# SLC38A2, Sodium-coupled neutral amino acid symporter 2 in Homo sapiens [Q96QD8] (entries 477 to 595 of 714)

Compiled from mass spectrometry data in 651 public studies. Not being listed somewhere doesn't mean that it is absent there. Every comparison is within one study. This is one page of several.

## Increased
* immortalized human KM155C25 skeletal muscle satellite cells | differentiation day 1 (24 h) vs proliferating myoblasts (day -1) | 2.6× (n=3)
* human LNCaP cells grown in charcoal-stripped serum medium | 10 nM R1881 vs ethanol vehicle | 4.1× (n=3)
* early-stage non-small cell lung cancer tumours | squamous cell carcinoma vs adenocarcinoma | 1.8× (n=32)
* early-stage non-small cell lung cancer tumours | large cell neuroendocrine carcinoma vs adenocarcinoma | 1.5× (n=10)
* primary non-small cell lung tumours from patients | squamous cell carcinoma vs adenocarcinoma | 1.8× (n=24)
* human LX-2 hepatic stellate cell line lysates | TGF-β1 vs untreated | 2× (n=6)
* cytosolic fraction of human MB135 myoblasts with inducible PABPN1 Ala16 | doxycycline-induced expanded PABPN1 (Ala16) vs vehicle | 1.9× (n=3)
* human MCF-7 breast cancer cells | FGF2 (24 h) vs control | 3.3× (n=3)
* human MCF-7 breast cancer cells | FGF4 (24 h) vs control | 3.1× (n=3)
* human MCF7 breast cancer cells | long-term estrogen-deprived (LTED) vs parental, both serum-starved and unstimulated | 2.3× (n=3)
* human MCF7 breast cancer cells | tamoxifen-resistant (TAMR) vs parental, both serum-starved and unstimulated | 4.2× (n=3)
* human MCF7 breast cancer cells | long-term estrogen-deprived (LTED) cells in their own estrogen-free medium vs parental cells in normal medium | 1.9× (n=3)
* human MCF7 breast cancer cells | long-term estrogen deprivation vs parental regular medium | 2.3× (n=3)
* human MDA-MB-231 breast cancer cells | PLXNB2 siRNA knockdown vs control siRNA, both as clusters | 1.6× (n=3)
* human MDA-MB-231 breast cancer cells | palbociclib (7 days) vs DMSO, in serum-containing medium | 2.1× (n=2)
* human MDA-MB-468 breast cancer cells | CD44 siRNA knockdown vs control | 1.6× (n=3)
* human MIA PaCa-2 pancreatic cancer cells | JPH203 plus MK-2206 vs JPH203 alone | 2.2× (n=3)
* primary human myotubes differentiated in culture from skeletal muscle myoblasts in serum-free medium | day 10 vs day 1 of differentiation, with IGF1 | quantified only in +IGF1 day 10 (n=4)
* human NCI-H1944 lung adenocarcinoma cells | IFN-γ (48 h) vs no IFN-γ, both with negative control siRNA | 1.4× (n=3)
* human NCI-H1944 lung adenocarcinoma cells | IFN-γ (24 h) vs no IFN-γ, both with PTP4A1 siRNA | 1.4× (n=3)
* human NCI-H1944 lung adenocarcinoma cells | IFN-γ (48 h) vs no IFN-γ, both with PTP4A1 siRNA | 2.3× (n=3)
* human OCI-Ly7 diffuse large B cell lymphoma cells | EZH2 inhibitor vs DMSO | 2.2× (n=4)
* human OCI-Ly8 diffuse large B cell lymphoma cells | EZH2 inhibitor vs DMSO | 1.5× (n=4)
* human OCI-Ly8 diffuse large B cell lymphoma cells | DOT1L inhibitor plus EZH2 inhibitor vs DMSO | 2.1× (n=4)
* human OMM2.5 uveal melanoma cells expressing Cas9 with a doxycycline-inducible CDS2 sgRNA | doxycycline-induced CDS2 knockout vs DMSO vehicle | 1.5× (n=3)
* human epithelial ovarian cancer cells | re-adherent cells vs spheroids | 1.3× (n=3)
* human PANC-1 pancreatic cancer cells | RMC-7977 (168 h) vs DMSO | 2.8× (n=3)
* human PC3 prostate cancer cells vs human RWPE-1 benign prostate epithelial cells | PC3 prostate cancer cells vs benign RWPE-1 cells, both in MEM | 1.9× (n=3)
* human PC-3 prostate cancer cells | β-boswellic acid (50 µM, 48 h) vs untreated | 1.7× (n=3)
* in vitro differentiated human SGBS adipocytes | 10 µM TBBPA vs DMSO (8 days) | 3.1× (n=4)
* human SH-SY5Y neuroblastoma cells | heterozygous USP7 knockout vs wild type, undifferentiated | 1.7× (n=3)
* human SK-ES-1 Ewing sarcoma cells with doxycycline-inducible EWSR1-FLI1 shRNA | doxycycline-induced EWSR1-FLI1 knockdown vs untreated | 1.8× (n=3)
* human SKOV3-IP1 ovarian cancer cells | 500 nM decitabine vs untreated | 2.2× (n=3)
* human SU-DHL-6 diffuse large B cell lymphoma cells | DOT1L inhibitor plus EZH2 inhibitor vs DMSO | 1.6× (n=4)
* human SW620 colorectal adenocarcinoma cells vs human SW480 colorectal adenocarcinoma cells | SW620 vs SW480 cells | 1.9× (n=3)
* in vitro stimulated primary human T cells | chronic vs acute stimulation at day 6 | 2.1× (n=3)
* PMA-differentiated human THP-1 macrophages | MVA infection (12 h) vs mock-infected (12 h) | 1.3× (n=2)
* PMA-differentiated human THP-1 macrophages | MVA infection with cytosine arabinoside (12 h) vs mock-infected (12 h) | 1.3× (n=2)
* XRNAX interphase extracts from KSHV-infected human TREx-BCBL1-RTA cells | lytic reactivation vs latent, both UV-crosslinked | quantified only in lytic UV (n=2)
* small extracellular vesicles from human triple-negative breast cancer cells | chloroquine vs untreated | 2.6× (n=3)
* extracellular vesicles from human U266 multiple myeloma cells vs extracellular vesicles from human MM.1s multiple myeloma cells | U266 EVs vs MM.1s EVs | 5.3× (n=3)
* human U-2 OS osteosarcoma cells | CPSF6 knockdown vs non-silencing control, both at 37 °C | 2.3× (n=4)
* human U-2 OS osteosarcoma cells | CPSF6 knockdown vs non-silencing control, both at 32 °C | 1.7× (n=4)
* human U-2 OS osteosarcoma cells | CPSF6 knockdown vs non-silencing control, both at 39 °C | 2.3× (n=4)
* human U-2 OS osteosarcoma cells | 32 °C vs 37 °C in non-silencing control cells | 1.6× (n=4)
* human umbilical vein endothelial cells (HUVEC) cultured under flow or static conditions | laminar shear stress vs static | 2.6× (n=4)
* human umbilical vein endothelial cells (HUVEC) cultured under flow or static conditions | oscillatory shear stress vs static | 3.5× (n=4)
* human VL-17A cells (HepG2 derivative overexpressing alcohol dehydrogenase and CYP2E1) | 100 mM ethanol for 48 h vs untreated | 2.9× (n=5)

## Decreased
* human A375 melanoma cells | riboflavin-deficient vs 1 µM riboflavin medium, 96 h | 1.6× (n=5)
* human A375 melanoma cells | riboflavin-deficient vs 1 µM riboflavin medium, 144 h | 4.5× (n=5)
* human A549-ACE2 cells | tubercidin vs DMSO, SARS-CoV infected | 1.7× (n=4)
* primary human brain astrocytes cultured from healthy cortical tissue | SARS-CoV-2 infection vs mock | 1.3× (n=3)
* human Calu-3 cells | SARS-CoV-2 infection (24 h) vs mock | 1.6× (n=3)
* 10-week cortical organoids differentiated from human induced pluripotent stem cells vs human induced pluripotent stem cells (UCLiOO017-A-1 line) | cortical organoids (IDMA medium) vs undifferentiated iPSCs | quantified only in iPSC (n=3)
* human CRL-1620 brain cancer cells | Plasmax vs EMEM culture medium | quantified only in EMEM (n=3)
* cultured human cells | covalent PIN1 inhibitor CL41 vs DMSO | 1.8× (n=2)
* cultured human cells | covalent PIN1 inhibitor CL71 vs DMSO | 2.5× (n=2)
* cultured human cells | covalent PIN1 inhibitor CL74 vs DMSO | 1.5× (n=2)
* cultured human dermal microvascular endothelial cells from foreskin | 100 µM vemurafenib vs DMSO control (1 h) | 1.3× (n=3)
* embryoid bodies differentiated from human hi12 iPSCs vs human hi12 induced pluripotent stem cells | embryoid bodies vs iPSCs | 2.8× (n=3)
* embryoid bodies differentiated from human H9 embryonic stem cells vs human H9 embryonic stem cells | embryoid body differentiation vs undifferentiated stem cells | 1.9× (n=3)
* embryoid bodies differentiated from human HS980 embryonic stem cells vs human HS980 embryonic stem cells | embryoid body differentiation vs undifferentiated stem cells | 1.5× (n=3)
* human fibroblast cells | Sendai virus (6 h) vs uninfected | 1.4× (n=2)
* human fibroblast cells | Sendai virus (8 h) vs uninfected | 1.6× (n=2)
* human H1688 small cell lung cancer cells stably expressing ZsGreen | ADAM12S overexpression vs ZsGreen control | 2× (n=3)
* human HCT116 colon cancer cells | 20 µM berberine vs DMSO control | 2.4× (n=3, technical repeats)
* human HCT116 cells with dTAG-tagged Symplekin | dTAG ligand treatment vs untreated | 1.6× (n=4)
* human HEK293 cells | MRPS31 knockout vs wild type | quantified only in wild-type (n=4)
* human HEK293 cells | COX6B1 knockout vs wild type | 3.1× (n=3)
* human HEK293 cells | ATP5F1B knockout vs wild type | 2.4× (n=3)
* human HEK293 wild-type cells | hypoxia (1% O2, 1 week) vs normoxia (21% O2) | 1.9× (n=3)
* mitochondria isolated from human HEK293T cells | CRISTA (SMIM26) knockout vs scramble control | 1.9× (n=4)
* human HEK293T cells | DMAC1 knockout vs wild type | 1.9× (n=3)
* human HEK293T cells | NDUFB3 knockout vs wild type | 1.7× (n=3)
* human HEK293T cells | TIMMDC1 knockout vs wild type | 1.6× (n=3)
* human induced pluripotent stem cells undergoing hepatogenic differentiation | day 12 of hepatogenic differentiation vs day 0 undifferentiated | 1.8× (n=4)
* human HFFF-TERT fibroblasts | vaccinia virus 18 h vs 18 h mock | 1.4× (n=3)
* human HL-60 acute myeloid leukemia cells | venetoclax-azacitidine resistant subline vs parental | 4× (n=4)
* human HL-60 clone 15 cells | sodium butyrate (0.5 mM, 5 days) vs undifferentiated | 3.1× (n=4)
* human HL-60 clone 15 cells | sodium butyrate plus IL-5 (5 days) vs undifferentiated | 3.8× (n=4)
* proliferative early-passage human IMR90 lung fibroblasts | Inflachromene (5 days) vs untreated | 2.3× (n=3)
* induced hepatocytes differentiated from human iPSCs in culture vs human induced pluripotent stem cells | induced hepatocytes vs iPSCs, both control | quantified only in iPSC control (n=5)
* human hiPSC-derived Ngn2-induced neurons vs human hiPSCs | Ngn2-induced neurons (18 days) vs hiPSCs | 15× (n=2)
* human iPSC-derived NGN2-induced glutamatergic neurons | differentiation time point 10 vs time point 1 | 4.2× (n=2)
* H9 human embryonic stem cells differentiating into induced neurons by NGN2 induction | day 1 vs day 0 of neuronal differentiation | 5.2× (n=2)
* H9 human embryonic stem cells differentiating into induced neurons by NGN2 induction | day 2 vs day 0 of neuronal differentiation | 12× (n=2)
* H9 human embryonic stem cells differentiating into induced neurons by NGN2 induction | day 4 vs day 0 of neuronal differentiation | 37× (n=2)
* H9 human embryonic stem cells differentiating into induced neurons by NGN2 induction | day 6 vs day 0 of neuronal differentiation | 32× (n=2); this study has 3 more such comparisons
* human iPSC-derived NGN2-induced glial-free excitatory neurons (igNeurons) differentiated from iPSCs | 9 days of differentiation vs undifferentiated iPSCs | 3.8× (n=3)
* human iPSC-derived NGN2-induced glial-free excitatory neurons (igNeurons) differentiated from iPSCs | day 40 neurons vs undifferentiated iPSCs | quantified only in iPSC day 0 (n=3)
* human iPSC-derived cells carrying doxycycline-inducible NGN2, cultured feeder-free | day 7 of neuronal induction vs undifferentiated iPSCs | 3.4× (n=3)
* human iPSC-derived cells carrying doxycycline-inducible NGN2, cultured feeder-free | day 14 of neuronal induction vs undifferentiated iPSCs | 3.3× (n=3)
* human induced pluripotent stem cells 201B7 vs human dermal fibroblasts HDF1388 in culture | iPSC 201B7 vs parental dermal fibroblasts | 2.2× (n=3)
* human iPSC-derived cardiomyocytes | day 60 vs day 5 of maturation, cTnC D65A mutant | quantified only in D65A day 5 (n=3)
* human induced pluripotent stem cells differentiated into keratinocytes in culture | day 17 of differentiation vs day 0 | 4.9× (n=5)
* human KOLF2.1J iPSCs differentiated into neurons in culture | day 3 of neuronal differentiation vs undifferentiated iPSCs | quantified only in day 0 (n=5)
* human KOLF2.1J iPSCs differentiated into neurons in culture | day 28 of neuronal differentiation vs undifferentiated iPSCs | 1.9× (n=5)
* human NGN3-inducible iPSC-derived neurons (NGN3m line) differentiated in culture | day 1 vs day 0 of doxycycline-induced NGN3 differentiation | quantified only in Day 0 (n=3)
* human NGN3-inducible iPSC-derived neurons (NGN3m line) differentiated in culture | day 3 vs day 0 of doxycycline-induced NGN3 differentiation | quantified only in Day 0 (n=3)
* human NGN3-inducible iPSC-derived neurons (NGN3m line) differentiated in culture | day 5 vs day 0 of doxycycline-induced NGN3 differentiation | quantified only in Day 0 (n=3)
* human iPSC-derived (KOLF2.1J) neurons differentiated for 21 days | HSV-1 (MOI 0.1, 5 days) vs mock infection | 2.4× (n=3)
* human iPSC-derived (KOLF2.1J) neurons differentiated for 21 days | HSV-1 (MOI 1, 5 days) vs mock infection | 2.9× (n=3)
* human Ff-I01 iPSCs differentiated into hepatocyte-like cells in 2D culture | day 7 of differentiation vs day 0 iPSCs | 2.3× (n=3)
* human Ff-I01 iPSCs differentiated into hepatocyte-like cells in 2D culture | day 9 of differentiation vs day 0 iPSCs | 2.4× (n=3)
* human jejunal enteroids derived from adult stem cells | apical-out suspension culture vs Matrigel culture, both in differentiation medium for 6 days | quantified only in Matrigel enteroids (n=4)
* human K029A melanoma cells | pitavastatin plus GGPP vs pitavastatin alone, in BRAF-inhibitor resistant cells | 1.5× (n=3)
* human K562 chronic myeloid leukemia cells and their imatinib-resistant derivative ImR | imatinib vs untreated in K562 | 1.7× (n=4)
* human imatinib-resistant ImR K562 cells transduced with shRNA | LIN28A shRNA knockdown vs scrambled shRNA | 1.8× (n=3)
* human K562 cells stably transduced with a lentiviral vector | LIN28A overexpression vs empty vector | 2× (n=3)
* human LNCaP prostate cancer cells vs human RWPE-1 benign prostate epithelial cells | LNCaP prostate cancer cells vs benign RWPE-1 cells, both in MEM | 2× (n=3)
* human MCF-7 breast cancer cells | human plasma-like medium vs conventional DMEM, both in 2D culture | quantified only in 2D conventional (n=4)
* human MCF-7 breast cancer cells | human plasma-like medium vs conventional DMEM, both in 3D culture | 2.3× (n=4)
* human MCF-7 breast cancer cells | 3T3-L1A-derived extracellular vesicles (2 µg/ml, 48 h) vs untreated | 1.9× (n=9)
* human MDA-MB-231 triple-negative breast cancer cells | cisplatin-resistant vs cisplatin-sensitive | 1.8× (n=3)
* human MDA-MB-231 breast cancer cells | Melbourne Medium vs conventional DMEM, both in 2D culture | 3.1× (n=4)
* human MDA-MB-231 breast cancer cells | CX-5461 (18 h) vs untreated | 2.5× (n=5)
* human MDA-MB-231 breast cancer cells | BMH-21 (18 h) vs untreated | 2.8× (n=5)
* human MDA-MB-231 triple-negative breast cancer cells | TR-57 (150 nM, 48 h) vs DMSO vehicle | 1.8× (n=11)
* human MDA-MB-231 breast cancer cells vs human MCF-10A breast epithelial cells | MDA-MB-231 triple-negative breast cancer cells vs non-tumorigenic MCF-10A cells | 7.3× (n=9)